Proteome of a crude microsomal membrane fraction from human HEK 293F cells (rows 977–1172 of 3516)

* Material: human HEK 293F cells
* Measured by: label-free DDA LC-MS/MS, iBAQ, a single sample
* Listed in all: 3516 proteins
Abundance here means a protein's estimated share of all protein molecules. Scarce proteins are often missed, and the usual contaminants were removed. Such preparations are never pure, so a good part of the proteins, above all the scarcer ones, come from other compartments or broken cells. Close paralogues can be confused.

ATAD1: 0.014%, annotated in: mitochondrion and peroxisome; ATP6V0A1: 0.014%, annotated in: cytoplasmic vesicle and clathrin-coated vesicle membrane; ATP6V1E1: 0.014%, annotated in: apical cell membrane and cytoplasmic vesicle; ERLIN1: 0.014%, annotated in: endoplasmic reticulum; ARL8A: 0.014%, annotated in: late endosome membrane and lysosome; SLC25A17: 0.014%, annotated in: cytoplasm and peroxisome; FAHD1: 0.014%, annotated in: mitochondrion and cytoplasm; LNPK: 0.014%, annotated in: endoplasmic reticulum; CERS2: 0.014%, annotated in: endoplasmic reticulum; MRPL30: 0.014%, annotated in: mitochondrion; ABCF2: 0.014%; LMAN2L: 0.014%, annotated in: endoplasmic reticulum and Golgi; PKN2: 0.014%, annotated in: cytoplasm and nucleus; OSBPL9: 0.014%, annotated in: late endosome membrane and Golgi; CHID1: 0.014%, annotated in: secreted and lysosome; ACADVL: 0.014%, annotated in: mitochondrion; NMT1: 0.014%, annotated in: cytoplasm and cytosol; ALG1: 0.014%, annotated in: endoplasmic reticulum; SEC24C: 0.014%, annotated in: cytoplasmic vesicle and copii-coated vesicle membrane; GBA1: 0.014%, annotated in: lysosome; NAP1L1: 0.014%, annotated in: nucleus and melanosome; CLN5: 0.014%, annotated in: lysosome and membrane; BTF3L4: 0.014%; MRPL53: 0.014%, annotated in: mitochondrion; SGPL1: 0.014%, annotated in: endoplasmic reticulum; BCS1L: 0.014%, annotated in: mitochondrion.
ISOC2: 0.014%, annotated in: cytoplasm and nucleus; ALYREF: 0.014%, annotated in: nucleus and cytoplasm; MAPRE1: 0.014%, annotated in: cytoplasm and cytoskeleton; MYO1B: 0.014%; ARL1: 0.014%, annotated in: Golgi and membrane; TARS2: 0.014%, annotated in: mitochondrion; PLBD2: 0.014%, annotated in: lysosome; PIGK: 0.014%, annotated in: endoplasmic reticulum; GDI2: 0.014%, annotated in: cytoplasm and membrane; NHERF1: 0.014%, annotated in: cytoplasm and apical cell membrane; LARS2: 0.014%, annotated in: mitochondrion; HSPA4: 0.014%, annotated in: cytoplasm; ARL2: 0.014%, annotated in: mitochondrion and cytoplasm; GTF2I: 0.014%, annotated in: cytoplasm and nucleus; MRPS7: 0.014%, annotated in: mitochondrion; ZC3HAV1: 0.014%, annotated in: cytoplasm and nucleus; XPO1: 0.014%, annotated in: cytoplasm and nucleus; DHRS7B: 0.014%, annotated in: endoplasmic reticulum; MAVS: 0.014%, annotated in: mitochondrion and peroxisome; GLRX5: 0.014%, annotated in: mitochondrion; PRPF19: 0.014%, annotated in: nucleus and nucleoplasm; RANBP2: 0.013%, annotated in: nucleus and nuclear pore complex; EIF2AK2: 0.013%, annotated in: cytoplasm and nucleus; PLOD3: 0.013%, annotated in: rough endoplasmic reticulum and endoplasmic reticulum; SEC62: 0.013%, annotated in: endoplasmic reticulum; KARS1: 0.013%, annotated in: cytoplasm and cytosol.
LUC7L3: 0.013%, annotated in: nucleus; ARPC4: 0.013%, annotated in: cytoplasm and cytoskeleton; CD2AP: 0.013%, annotated in: cytoplasm and cytoskeleton; TPP1: 0.013%, annotated in: lysosome and melanosome; MAP1LC3B/MAP1LC3B2/MAP1LC3A: 0.013%, annotated in: cytoplasmic vesicle and autophagosome membrane; BTF3: 0.013%, annotated in: cytoplasm and nucleus; NUP155: 0.013%, annotated in: nucleus and nuclear pore complex; SDCBP: 0.013%, annotated in: cell junction and focal adhesion; AKR7A2: 0.013%, annotated in: mitochondrion and Golgi; SDF2: 0.013%, annotated in: secreted; KDELR2: 0.013%, annotated in: endoplasmic reticulum and Golgi; ABCB7: 0.013%, annotated in: mitochondrion; MRPS6: 0.013%, annotated in: mitochondrion; NPEPPS: 0.013%, annotated in: cytoplasm and cytosol; FASN: 0.013%, annotated in: cytoplasm and melanosome; NIPSNAP3A: 0.013%, annotated in: cytoplasm and cytosol; TBRG4: 0.013%, annotated in: mitochondrion; ACOT8: 0.013%, annotated in: peroxisome; CMSS1: 0.013%; POGLUT1: 0.013%, annotated in: endoplasmic reticulum; MSH2: 0.013%, annotated in: nucleus and chromosome; HARS1: 0.013%, annotated in: cytoplasm; TMCO1: 0.013%, annotated in: endoplasmic reticulum and Golgi; LGMN: 0.013%, annotated in: lysosome; EMC10: 0.013%, annotated in: endoplasmic reticulum and secreted; HIGD2A: 0.013%, annotated in: mitochondrion.
PGD: 0.013%, annotated in: cytoplasm; EIF4H: 0.013%, annotated in: cytoplasm and perinuclear region; SFI1: 0.013%, annotated in: cytoplasm and cytoskeleton; GCN1: 0.013%, annotated in: cytoplasm; GLS: 0.013%, annotated in: mitochondrion and cytoplasm; APRT: 0.013%, annotated in: cytoplasm; NAT14: 0.013%, annotated in: membrane; GCAT: 0.013%, annotated in: mitochondrion and nucleus; CYB5R1: 0.013%, annotated in: membrane; GABARAPL2: 0.013%, annotated in: cytoplasmic vesicle and autophagosome; MTX1: 0.013%, annotated in: membrane and mitochondrion; SNRPE: 0.013%, annotated in: cytoplasm and cytosol; SAR1A: 0.013%, annotated in: endoplasmic reticulum and Golgi; AAAS: 0.013%, annotated in: nucleus and nuclear pore complex; GOLT1B: 0.013%, annotated in: Golgi; MSI2: 0.012%, annotated in: cytoplasm; HMGCR: 0.012%, annotated in: endoplasmic reticulum and peroxisome; PRCP: 0.012%, annotated in: lysosome; MRRF: 0.012%, annotated in: mitochondrion; TAMM41: 0.012%, annotated in: mitochondrion; ANP32A: 0.012%, annotated in: nucleus and cytoplasm; PDIA5: 0.012%, annotated in: endoplasmic reticulum; SDHC: 0.012%, annotated in: mitochondrion; YARS2: 0.012%, annotated in: mitochondrion; STAU1: 0.012%, annotated in: cytoplasm and rough endoplasmic reticulum; PCBP1: 0.012%, annotated in: nucleus and cytoplasm.
EEA1: 0.012%, annotated in: cytoplasm and early endosome membrane; NDUFA2: 0.012%, annotated in: mitochondrion; CRELD2: 0.012%, annotated in: endoplasmic reticulum; CDH2: 0.012%, annotated in: cell membrane and sarcolemma; FAM162A: 0.012%, annotated in: mitochondrion; KRTCAP2: 0.012%, annotated in: endoplasmic reticulum; EIF1: 0.012%, annotated in: cytoplasm; FSCN1: 0.012%, annotated in: cytoplasm and cytosol; MRPL54: 0.012%, annotated in: mitochondrion; PAICS: 0.012%; ALDH9A1: 0.012%, annotated in: cytoplasm and cytosol; VRK1: 0.012%, annotated in: nucleus and cytoplasm; DMAC1: 0.012%, annotated in: mitochondrion; PSAP: 0.012%, annotated in: lysosome and secreted; DNAJC10: 0.011%, annotated in: endoplasmic reticulum; AP2A1: 0.011%, annotated in: cell membrane and membrane; HMGCS1: 0.011%, annotated in: cytoplasm; LUC7L2: 0.011%, annotated in: nucleus and nucleoplasm; UBE2L3: 0.011%, annotated in: nucleus and cytoplasm; SRSF9: 0.011%, annotated in: nucleus; AHCY: 0.011%, annotated in: cytoplasm and melanosome; FTL: 0.011%, annotated in: cytoplasmic vesicle and autophagosome; BUB3: 0.011%, annotated in: nucleus and chromosome; PURA: 0.011%, annotated in: nucleus; PDHX: 0.011%, annotated in: mitochondrion; CD81: 0.011%, annotated in: cell membrane and basolateral cell membrane.
NPTN: 0.011%, annotated in: cell membrane and postsynaptic density; B2M: 0.011%, annotated in: secreted and cell surface; NDUFB11: 0.011%, annotated in: mitochondrion; CLPB: 0.011%, annotated in: mitochondrion; ATL2: 0.011%, annotated in: endoplasmic reticulum; AKR1B1: 0.011%, annotated in: cytoplasm; GET3: 0.011%, annotated in: cytoplasm and endoplasmic reticulum; LAMTOR2: 0.011%, annotated in: late endosome membrane and lysosome; ATAD3B: 0.011%, annotated in: mitochondrion; DSG2: 0.011%, annotated in: cell membrane and cell junction; OSBPL11: 0.011%, annotated in: late endosome membrane and Golgi; MT-CO1: 0.011%, annotated in: mitochondrion; YWHAG: 0.011%, annotated in: cytoplasm and cytosol; EIF3E: 0.011%, annotated in: cytoplasm and nucleus; XPNPEP3: 0.011%, annotated in: mitochondrion and cytoplasm; MTHFD1: 0.011%, annotated in: cytoplasm; GALNT1: 0.011%, annotated in: Golgi and secreted; TMEM164: 0.011%, annotated in: membrane; FDPS: 0.011%, annotated in: cytoplasm; ACP2: 0.011%, annotated in: lysosome; RCC2: 0.011%, annotated in: nucleus and nucleolus; DEK: 0.011%, annotated in: nucleus; EIF5B: 0.011%, annotated in: cytoplasm; TMEM14C: 0.011%, annotated in: mitochondrion; MT-ND2: 0.011%, annotated in: mitochondrion; PRKAR2A: 0.011%, annotated in: cytoplasm and cell membrane.
TMEM115: 0.011%, annotated in: Golgi; SYNGAP1: 0.011%; CSDE1: 0.011%, annotated in: cytoplasm and stress granule; IMPDH2: 0.011%, annotated in: cytoplasm and nucleus; PRKAB1: 0.011%; MRM3: 0.011%, annotated in: mitochondrion; QARS1: 0.011%, annotated in: cytoplasm and cytosol; PABPN1: 0.011%, annotated in: nucleus and cytoplasm; YTHDF2: 0.011%, annotated in: cytoplasm and cytosol; DNAJA1: 0.011%, annotated in: membrane and cytoplasm; MTCH1: 0.011%, annotated in: mitochondrion; HSPA13: 0.011%, annotated in: microsome and endoplasmic reticulum; GOSR1: 0.011%, annotated in: Golgi; PPP1CC: 0.011%, annotated in: cytoplasm and nucleus; PCYOX1L: 0.011%, annotated in: secreted; ATPAF2: 0.011%, annotated in: mitochondrion; ATP2B4: 0.011%, annotated in: cell membrane and cell projection; MT-ND1: 0.011%, annotated in: mitochondrion; DCTN2: 0.011%, annotated in: cytoplasm and cytoskeleton; YIPF3: 0.01%, annotated in: cell membrane and cytoplasm; RAB32: 0.01%, annotated in: mitochondrion and cytoplasmic vesicle; COA1: 0.01%, annotated in: mitochondrion; RBM3: 0.01%, annotated in: nucleus and cytoplasm; MRPL51: 0.01%, annotated in: mitochondrion; MRPL4: 0.01%, annotated in: mitochondrion; SCO2: 0.01%, annotated in: mitochondrion.
MICU2: 0.01%, annotated in: mitochondrion; ERH: 0.01%, annotated in: nucleus; CDC37: 0.01%, annotated in: cytoplasm; B4GAT1: 0.01%, annotated in: Golgi; GOLPH3L: 0.01%, annotated in: Golgi; HACL1: 0.01%, annotated in: peroxisome; PDLIM1: 0.01%, annotated in: cytoplasm and cytoskeleton; GNPAT: 0.01%, annotated in: peroxisome; KCT2: 0.01%, annotated in: membrane; TRIM28: 0.01%, annotated in: nucleus; ZC3H15: 0.01%, annotated in: cytoplasm and nucleus; MRPS10: 0.01%, annotated in: mitochondrion; GNA11: 0.01%, annotated in: cell membrane and cytoplasm; NIPSNAP2: 0.01%, annotated in: mitochondrion.